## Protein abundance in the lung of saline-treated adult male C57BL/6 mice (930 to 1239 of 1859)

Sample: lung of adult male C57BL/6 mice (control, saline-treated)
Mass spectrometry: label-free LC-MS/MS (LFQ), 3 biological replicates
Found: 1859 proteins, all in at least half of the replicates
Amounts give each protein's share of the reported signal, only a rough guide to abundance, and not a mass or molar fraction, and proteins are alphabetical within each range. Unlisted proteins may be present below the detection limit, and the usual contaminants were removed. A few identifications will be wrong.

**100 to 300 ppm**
Alpha-adducin (Add1) [Q9QYC0]
AP-2 complex subunit alpha-1 (Ap2a1) [P17426]
Acylamino-acid-releasing enzyme (Apeh) [Q8R146]
Beta-2-glycoprotein 1 (Apoh) [Q01339]
Acid ceramidase (Asah1) [Q9WV54]
ATP synthase F(0) complex subunit k, mitochondrial (Atp5mk) [Q78IK2]
Claudin-5 (Cldn5) [O54942]
Clusterin (Clu) [Q06890]
Dystroglycan 1 (Dag1) [Q62165]
Eukaryotic translation initiation factor 2 subunit 1 (Eif2s1) [Q6ZWX6]
Eukaryotic translation initiation factor 3 subunit A (Eif3a) [P23116]
Epsin-3 (Epn3) [Q91W69]
Endoplasmic reticulum-Golgi intermediate compartment protein 1 (Ergic1) [Q9DC16]
Endothelial cell-selective adhesion molecule (Esam) [Q925F2]
FH1/FH2 domain-containing protein 1 (Fhod1) [Q6P9Q4]
Glyoxalase domain-containing protein 4 (Glod4) [Q9CPV4]
Guanine nucleotide-binding protein subunit alpha-11 (Gna11) [P21278]
Isopentenyl-diphosphate Delta-isomerase 1 (Idi1) [P58044]
Laminin subunit beta-1 (Lamb1) [P02469]
Galectin-9 (Lgals9) [O08573]
Mitochondrial amidoxime reducing component 2 (Mtarc2) [Q922Q1]
Myosin light chain 3 (Myl3) [P09542]
Glycylpeptide N-tetradecanoyltransferase 1 (Nmt1) [O70310]
NAD(P) transhydrogenase, mitochondrial (Nnt) [Q61941]
Nucleobindin-1 (Nucb1) [Q02819]
Programmed cell death protein 10 (Pdcd10) [Q8VE70]
Glycerol-3-phosphate phosphatase (Pgp) [Q8CHP8]
Plasminogen (Plg) [P20918]
Protein phosphatase 1 regulatory subunit 12A (Ppp1r12a) [Q9DBR7]
26S proteasome regulatory subunit 8 (Psmc5) [P62196]
Ras-related protein Rap-1b (Rap1b) [Q99JI6]
Large ribosomal subunit protein uL24 (Rpl26) [P61255]
Septin-8 (Septin8) [Q8CHH9]
Staphylococcal nuclease domain-containing protein 1 (Snd1) [Q78PY7]
Dolichyl-diphosphooligosaccharide--protein glycosyltransferase subunit STT3A (Stt3a) [P46978]
Syntaxin-12 (Stx12) [Q9ER00]
Translationally-controlled tumor protein (Tpt1) [P63028]
Thioredoxin reductase 1, cytoplasmic (Txnrd1) [Q9JMH6]
UTP--glucose-1-phosphate uridylyltransferase (Ugp2) [Q91ZJ5]
von Willebrand factor (Vwf) [Q8CIZ8]

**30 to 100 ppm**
ATP-binding cassette sub-family D member 3 (Abcd3) [P55096]
Abl interactor 1 (Abi1) [Q8CBW3]
Acetyl-CoA acetyltransferase, cytosolic (Acat2) [Q8CAY6]
Low molecular weight phosphotyrosine protein phosphatase (Acp1) [Q9D358]
Medium-chain acyl-CoA ligase ACSF2, mitochondrial (Acsf2) [Q8VCW8]
Acetyl-coenzyme A synthetase 2-like, mitochondrial (Acss1) [Q99NB1]
Alpha-actinin-2 (Actn2) [Q9JI91]
All-trans-retinol dehydrogenase [NAD(+)] ADH7 (Adh7) [Q64437]
Afadin (Afdn) [Q9QZQ1]
Activator of 90 kDa heat shock protein ATPase homolog 1 (Ahsa1) [Q8BK64]
Delta-aminolevulinic acid dehydratase (Alad) [P10518]
Alpha-aminoadipic semialdehyde dehydrogenase (Aldh7a1) [Q9DBF1]
Arachidonate 5-lipoxygenase-activating protein (Alox5ap) [P30355]
Ankyrin-1 (Ank1) [Q02357]
Aldehyde oxidase 3 (Aox3) [G3X982]
Apoptosis inhibitor 5 (Api5) [O35841]
Apolipoprotein A-IV (Apoa4) [P06728]
Apolipoprotein C-I (Apoc1) [P34928]
Apolipoprotein E (Apoe) [P08226]
ADP-ribosylation factor-like protein 6-interacting protein 1 (Arl6ip1) [Q9JKW0]
Sodium/potassium-transporting ATPase subunit beta-1 (Atp1b1) [P14094]
Sarcoplasmic/endoplasmic reticulum calcium ATPase 3 (Atp2a3) [Q64518]
V-type proton ATPase subunit B, brain isoform (Atp6v1b2) [P62814]
Biliverdin reductase A (Blvra) [Q9CY64]
BPI fold-containing family B member 1 (Bpifb1) [Q61114]
3'(2'),5'-bisphosphate nucleotidase 1 (Bpnt1) [Q9Z0S1]
Mitotic checkpoint protein BUB3 (Bub3) [Q9WVA3]
eIF5-mimic protein 2 (Bzw1) [Q9CQC6]
Caveolin-2 (Cav2) [Q9WVC3]
Cell cycle and apoptosis regulator protein 2 (Ccar2) [Q8VDP4]
OX-2 membrane glycoprotein (Cd200) [O54901]
CD44 antigen (Cd44) [P15379]
CD81 antigen (Cd81) [P35762]
Cadherin-1 (Cdh1) [P09803]
Cadherin-13 (Cdh13) [Q9WTR5]
CDP-diacylglycerol--inositol 3-phosphatidyltransferase (Cdipt) [Q8VDP6]
Protein CDV3 (Cdv3) [Q4VAA2]
Cingulin (Cgn) [P59242]
Charged multivesicular body protein 4b (Chmp4b) [Q9D8B3]
Creatine kinase S-type, mitochondrial (Ckmt2) [Q6P8J7]
C-type lectin domain family 14 member A (Clec14a) [Q8VCP9]
Clathrin interactor 1 (Clint1) [Q99KN9]
Collagen alpha-2(IV) chain (Col4a2) [P08122]
Coatomer subunit beta (Copb1) [Q9JIF7]
Coatomer subunit beta' (Copb2) [O55029]
COP9 signalosome complex subunit 5 (Cops5) [O35864]
COP9 signalosome complex subunit 6 (Cops6) [O88545]
Cytochrome c oxidase subunit 5B, mitochondrial (Cox5b) [P19536]
Ceruloplasmin (Cp) [Q61147]
Ciliary rootlet coiled-coil protein 2 (Crocc2) [F6XLV1]
Lambda-crystallin homolog (Cryl1) [Q99KP3]
Cysteine sulfinic acid decarboxylase (Csad) [Q9DBE0]
Dipeptidyl peptidase 1 (Ctsc) [P97821]
Cytochrome P450 20A1 (Cyp20a1) [Q8BKE6]
DAZ-associated protein 1 (Dazap1) [Q9JII5]
Lipoamide acyltransferase component of branched-chain alpha-keto acid dehydrogenase complex, mitochondrial (Dbt) [P53395]
L-xylulose reductase (Dcxr) [Q91X52]
N(G),N(G)-dimethylarginine dimethylaminohydrolase 1 (Ddah1) [Q9CWS0]
ATP-dependent RNA helicase DDX1 (Ddx1) [Q91VR5]
Probable ATP-dependent RNA helicase DDX17 (Ddx17) [Q501J6]
Protein DEK (Dek) [Q7TNV0]
Dipeptidyl peptidase 3 (Dpp3) [Q99KK7]
Cytoplasmic dynein 1 light intermediate chain 1 (Dync1li1) [Q8R1Q8]
Delta(3,5)-Delta(2,4)-dienoyl-CoA isomerase, mitochondrial (Ech1) [O35459]
EGF-containing fibulin-like extracellular matrix protein 1 (Efemp1) [Q8BPB5]
Eukaryotic translation initiation factor 2 subunit 3, X-linked (Eif2s3x/Eif2s3y) [Q9Z0N1]
Eukaryotic translation initiation factor 3 subunit C (Eif3c) [Q8R1B4]
Eukaryotic translation initiation factor 3 subunit D (Eif3d) [O70194]
Eukaryotic initiation factor 4A-III (Eif4a3) [Q91VC3]
Eukaryotic translation initiation factor 5 (Eif5) [P59325]
Elongin-C (Eloc) [P83940]
Ectonucleoside triphosphate diphosphohydrolase 1 (Entpd1) [P55772]
Band 4.1-like protein 5 (Epb41l5) [Q8BGS1]
Epidermal growth factor receptor kinase substrate 8-like protein 2 (Eps8l2) [Q99K30]
Endoplasmic reticulum resident protein 29 (Erp29) [P57759]
Extended synaptotagmin-2 (Esyt2) [Q3TZZ7]
Electron transfer flavoprotein-ubiquinone oxidoreductase, mitochondrial (Etfdh) [Q921G7]
Coagulation factor XIII A chain (F13a1) [Q8BH61]
Prothrombin (F2) [P19221]
rRNA 2'-O-methyltransferase fibrillarin (Fbl) [P35550]
Fermitin family homolog 3 (Fermt3) [Q8K1B8]
Mitochondrial fission 1 protein (Fis1) [Q9CQ92]
Flotillin-1 (Flot1) [O08917]
Flotillin-2 (Flot2) [Q60634]
Flavin-containing monooxygenase 3 (Fmo3) [P97501]
Flavin-containing monooxygenase 5 (Fmo5) [P97872]
Fibronectin (Fn1) [P11276]
Far upstream element-binding protein 1 (Fubp1) [Q91WJ8]
Glycine--tRNA ligase (Gars1) [Q9CZD3]
Guanylate-binding protein 9 (Gbp9) [Q8BTS3]
Glutamate--cysteine ligase catalytic subunit (Gclc) [P97494]
ARF GTPase-activating protein GIT1 (Git1) [Q68FF6]
Glutaredoxin-3 (Glrx3) [Q9CQM9]
Glutamine synthetase (Glul) [P15105]
Guanine nucleotide-binding protein G(o) subunit alpha (Gnao1) [P18872]
Aspartate aminotransferase, cytoplasmic (Got1) [P05201]
Glycerol-3-phosphate dehydrogenase [NAD(+)], cytoplasmic (Gpd1) [P13707]
Glycerol-3-phosphate dehydrogenase, mitochondrial (Gpd2) [Q64521]
Growth factor receptor-bound protein 2 (Grb2) [Q60631]
Eukaryotic peptide chain release factor GTP-binding subunit ERF3A (Gspt1) [Q8R050]
Glutathione synthetase (Gss) [P51855]
Maleylacetoacetate isomerase (Gstz1) [Q9WVL0]
H-2 class I histocompatibility antigen, K-B alpha chain (H2-K1) [P01901]
Very-long-chain (3R)-3-hydroxyacyl-CoA dehydratase 3 (Hacd3) [Q8K2C9]
Hemoglobin subunit epsilon-Y2 (Hbb-y) [P02104]
Hepatoma-derived growth factor-related protein 3 (Hdgfl3) [Q9JMG7]
Haloacid dehalogenase-like hydrolase domain-containing protein 2 (Hdhd2) [Q3UGR5]
Vigilin (Hdlbp) [Q8VDJ3]
3-hydroxyisobutyrate dehydrogenase, mitochondrial (Hibadh) [Q99L13]
Signal peptide peptidase (Hm13) [Q9D8V0]
Heterogeneous nuclear ribonucleoprotein A1 (Hnrnpa1) [P49312]
Heterogeneous nuclear ribonucleoprotein Q (Hnrnpr) [Q8VHM5]
Heterogeneous nuclear ribonucleoprotein U-like protein 1 (Hnrnpul1) [Q8VDM6]
Hypoxanthine-guanine phosphoribosyltransferase (Hprt1) [P00493]
Isoleucine--tRNA ligase, cytoplasmic (Iars1) [Q8BU30]
Isocitrate dehydrogenase [NAD] subunit gamma 1, mitochondrial (Idh3g) [P70404]
Immunoglobulin heavy constant mu (Ighm) [P01872]
Interleukin enhancer-binding factor 2 (Ilf2) [Q9CXY6]
Inosine-5'-monophosphate dehydrogenase 1 (Impdh1) [P50096]
Inositol polyphosphate-5-phosphatase A (Inpp5a) [Q7TNC9]
Importin-5 (Ipo5) [Q8BKC5]
Isochorismatase domain-containing protein 1 (Isoc1) [Q91V64]
Integrin alpha-8 (Itga8) [A2ARA8]
Lysine--tRNA ligase (Kars1) [Q99MN1]
Laminin subunit alpha-4 (Lama4) [P97927]
Cytosol aminopeptidase (Lap3) [Q9CPY7]
Protein lin-7 homolog C (Lin7c) [O88952]
Lon protease homolog, mitochondrial (Lonp1) [Q8CGK3]
Prolow-density lipoprotein receptor-related protein 1 (Lrp1) [Q91ZX7]
U6 snRNA-associated Sm-like protein LSm6 (Lsm6) [P62313]
Lactotransferrin (Ltf) [P08071]
Dolichyl-diphosphooligosaccharide--protein glycosyltransferase subunit MAGT1 (Magt1) [Q9CQY5]
Dual specificity mitogen-activated protein kinase kinase 1 (Map2k1) [P31938]
Mitogen-activated protein kinase 1 (Mapk1) [P63085]
Mitogen-activated protein kinase 14 (Mapk14) [P47811]
Microtubule-associated protein RP/EB family member 2 (Mapre2) [Q8R001]
Methionine aminopeptidase 2 (Metap2) [O08663]
Mitochondrial pyruvate carrier 2 (Mpc2) [Q9D023]
Myosin phosphatase Rho-interacting protein (Mprip) [P97434]
S-methyl-5'-thioadenosine phosphorylase (Mtap) [Q9CQ65]
Mitochondrial carrier homolog 2 (Mtch2) [Q791V5]
Nascent polypeptide-associated complex subunit alpha (Naca) [Q60817]
Nicotinamide phosphoribosyltransferase (Nampt) [Q99KQ4]
N-acetylneuraminate-9-phosphate synthase (Nans) [Q99J77]
ATP-dependent (S)-NAD(P)H-hydrate dehydratase (Naxd) [Q9CZ42]
NADH dehydrogenase [ubiquinone] 1 alpha subcomplex subunit 10, mitochondrial (Ndufa10) [Q99LC3]
NADH dehydrogenase [ubiquinone] 1 alpha subcomplex subunit 5 (Ndufa5) [Q9CPP6]
NADH dehydrogenase [ubiquinone] 1 alpha subcomplex subunit 8 (Ndufa8) [Q9DCJ5]
NADH-ubiquinone oxidoreductase 75 kDa subunit, mitochondrial (Ndufs1) [Q91VD9]
NADH dehydrogenase [ubiquinone] iron-sulfur protein 2, mitochondrial (Ndufs2) [Q91WD5]
NADH dehydrogenase [ubiquinone] flavoprotein 1, mitochondrial (Ndufv1) [Q91YT0]
Na(+)/H(+) exchange regulatory cofactor NHE-RF1 (Nherf1) [P70441]
Puromycin-sensitive aminopeptidase (Npepps) [Q11011]
Neuropilin-1 (Nrp1) [P97333]
Vesicle-fusing ATPase (Nsf) [P46460]
NSFL1 cofactor p47 (Nsfl1c) [Q9CZ44]
5'-nucleotidase (Nt5e) [Q61503]
Nuclear migration protein nudC (Nudc) [O35685]
Nuclear transport factor 2 (Nutf2) [P61971]
Alpha-1-acid glycoprotein 1 (Orm1) [Q60590]
Ubiquitin thioesterase OTUB1 (Otub1) [Q7TQI3]
Bifunctional phosphoribosylaminoimidazole carboxylase/phosphoribosylaminoimidazole succinocarboxamide synthetase (Paics) [Q9DCL9]
Serine/threonine-protein kinase PAK 2 (Pak2) [Q8CIN4]
Palladin (Palld) [Q9ET54]
Propionyl-CoA carboxylase alpha chain, mitochondrial (Pcca) [Q91ZA3]
Protein-L-isoaspartate(D-aspartate) O-methyltransferase (Pcmt1) [P23506]
cGMP-specific 3',5'-cyclic phosphodiesterase (Pde5a) [Q8CG03]
Phosphopentomutase (Pgm2) [Q7TSV4]
Phospholipase A-2-activating protein (Plaa) [P27612]
1-phosphatidylinositol 4,5-bisphosphate phosphodiesterase beta-3 (Plcb3) [P51432]
Phospholipid phosphatase 3 (Plpp3) [Q99JY8]
Plexin domain-containing protein 2 (Plxdc2) [Q9DC11]
Podocalyxin (Podxl) [Q9R0M4]
DNA-directed RNA polymerase II subunit RPB2 (Polr2b) [Q8CFI7]
Inorganic pyrophosphatase (Ppa1) [Q9D819]
Peptidyl-prolyl cis-trans isomerase C (Ppic) [P30412]
Protein phosphatase 1G (Ppm1g) [Q61074]
Protein phosphatase 1 regulatory subunit 14A (Ppp1r14a) [Q91VC7]
cAMP-dependent protein kinase type I-alpha regulatory subunit (Prkar1a) [Q9DBC7]
Pre-mRNA-processing-splicing factor 8 (Prpf8) [Q99PV0]
Ribose-phosphate pyrophosphokinase 1 (Prps1) [Q9D7G0]
26S proteasome regulatory subunit 4 (Psmc1) [P62192]
26S proteasome regulatory subunit 6A (Psmc3) [O88685]
26S proteasome regulatory subunit 6B (Psmc4) [P54775]
26S proteasome regulatory subunit 10B (Psmc6) [P62334]
26S proteasome non-ATPase regulatory subunit 1 (Psmd1) [Q3TXS7]
26S proteasome non-ATPase regulatory subunit 12 (Psmd12) [Q9D8W5]
26S proteasome non-ATPase regulatory subunit 3 (Psmd3) [P14685]
26S proteasome non-ATPase regulatory subunit 5 (Psmd5) [Q8BJY1]
26S proteasome non-ATPase regulatory subunit 6 (Psmd6) [Q99JI4]
Prostaglandin F2 receptor negative regulator (Ptgfrn) [Q9WV91]
Prostaglandin reductase 2 (Ptgr2) [Q8VDQ1]
Prostaglandin G/H synthase 1 (Ptgs1) [P22437]
Inactive tyrosine-protein kinase 7 (Ptk7) [Q8BKG3]
Prothymosin alpha (Ptma) [P26350]
Glycogen phosphorylase, muscle form (Pygm) [Q9WUB3]
KH domain-containing RNA-binding protein QKI (Qki) [Q9QYS9]
Ras-related protein Rab-21 (Rab21) [P35282]
Ras-related protein Rab-8A (Rab8a) [P55258]
Ras-related C3 botulinum toxin substrate 2 (Rac2) [Q05144]
RNA-binding protein Raly (Raly) [Q64012]
Arginine--tRNA ligase, cytoplasmic (Rars1) [Q9D0I9]
RNA-binding protein 3 (Rbm3) [O89086]
Aminopeptidase B (Rnpep) [Q8VCT3]
Large ribosomal subunit protein eL38 (Rpl38) [Q9JJI8]
Ras-related protein R-Ras2 (Rras2) [P62071]
RNA transcription, translation and transport factor protein (RTRAF) [Q9CQE8]
RuvB-like 1 (Ruvbl1) [P60122]
Protein S100-A4 (S100a4) [P07091]
Phosphatidylinositol-3-phosphatase SAC1 (Sacm1l) [Q9EP69]
small monomeric GTPase (Sar1a) [Q99JZ4]
SAP domain-containing ribonucleoprotein (Sarnp) [Q9D1J3]
Vesicle-trafficking protein SEC22b (Sec22b) [O08547]
Protein transport protein Sec31A (Sec31a) [Q3UPL0]
SERPINE1 mRNA-binding protein 1 (Serbp1) [Q9CY58]
Splicing factor 3B subunit 3 (Sf3b3) [Q921M3]
Sideroflexin-3 (Sfxn3) [Q91V61]
Delta-sarcoglycan (Sgcd) [P82347]
Serine hydroxymethyltransferase, mitochondrial (Shmt2) [Q9CZN7]
S-phase kinase-associated protein 1 (Skp1) [Q9WTX5]
Electrogenic aspartate/glutamate antiporter SLC25A12, mitochondrial (Slc25a12) [Q8BH59]
Mitochondrial carnitine/acylcarnitine carrier protein (Slc25a20) [Q9Z2Z6]
Sodium-dependent phosphate transport protein 2B (Slc34a2) [Q9DBP0]
Amino acid transporter heavy chain SLC3A2 (Slc3a2) [P10852]
Equilibrative nucleobase transporter 1 (Slc43a3) [A2AVZ9]
SWI/SNF-related matrix-associated actin-dependent regulator of chromatin subfamily A member 5 (Smarca5) [Q91ZW3]
SWI/SNF complex subunit SMARCC2 (Smarcc2) [Q6PDG5]
Structural maintenance of chromosomes protein 1A (Smc1a) [Q9CU62]
U1 small nuclear ribonucleoprotein A (Snrpa) [Q62189]
Sorting nexin-1 (Snx1) [Q9WV80]
Sorting nexin-5 (Snx5) [Q9D8U8]
SPARC (Sparc) [P07214]
Signal peptidase complex subunit 2 (Spcs2) [Q9CYN2]
Spectrin beta chain, erythrocytic (Sptb) [P15508]
Sulfide:quinone oxidoreductase, mitochondrial (Sqor) [Q9R112]
Sarcalumenin (Srl) [Q7TQ48]
Translocon-associated protein subunit delta (Ssr4) [Q62186]
Syntaxin-7 (Stx7) [O70439]
Syntaxin-binding protein 3 (Stxbp3) [Q60770]
Succinate--CoA ligase [GDP-forming] subunit beta, mitochondrial (Suclg2) [Q9Z2I8]
Tapasin (Tapbp) [Q9R233]
Very-long-chain enoyl-CoA reductase (Tecr) [Q9CY27]
Transforming growth factor beta-1-induced transcript 1 protein (Tgfb1i1) [Q62219]
Transmembrane and coiled-coil domains protein 2 (Tmcc2) [Q80W04]
Transmembrane emp24 domain-containing protein 7 (Tmed7) [E9Q7G1]
Cell cycle control protein 50A (Tmem30a/Tmem30b) [Q8VEK0]
Transmembrane protein 33 (Tmem33) [Q9CR67]
Transmembrane protein 43 (Tmem43) [Q9DBS1]
Tropomodulin-1 (Tmod1) [P49813]
Troponin I, cardiac muscle (Tnni3) [P48787]
Tensin-3 (Tns3) [Q5SSZ5]
Trafficking protein particle complex subunit 3 (Trappc3) [O55013]
Translin (Tsn) [Q62348]
Tetratricopeptide repeat protein 38 (Ttc38) [A3KMP2]
Twinfilin-1 (Twf1) [Q91YR1]
Thioredoxin domain-containing protein 5 (Txndc5) [Q91W90]
Thioredoxin-like protein 1 (Txnl1) [Q8CDN6]
Splicing factor U2AF 65 kDa subunit (U2af2) [P26369]
UDP-N-acetylhexosamine pyrophosphorylase-like protein 1 (Uap1l1) [Q3TW96]
Ubiquitin carboxyl-terminal hydrolase isozyme L1 (Uchl1) [Q9R0P9]
Ubiquitin-fold modifier 1 (Ufm1) [P61961]
UDP-glucose:glycoprotein glucosyltransferase 1 (Uggt1) [Q6P5E4]
Cytochrome b-c1 complex subunit 6, mitochondrial (Uqcrh) [P99028]
Ubiquitin carboxyl-terminal hydrolase 14 (Usp14) [Q9JMA1]
Ubiquitin carboxyl-terminal hydrolase 7 (Usp7) [Q6A4J8]
Ubiquitin carboxyl-terminal hydrolase 9X (Usp9x) [P70398]
Vesicle-associated membrane protein 8 (Vamp8) [O70404]
Actin-binding protein WASF2 (Wasf2) [Q8BH43]
Xaa-Pro aminopeptidase 1 (Xpnpep1) [Q6P1B1]
Synaptobrevin homolog YKT6 (Ykt6) [Q9CQW1]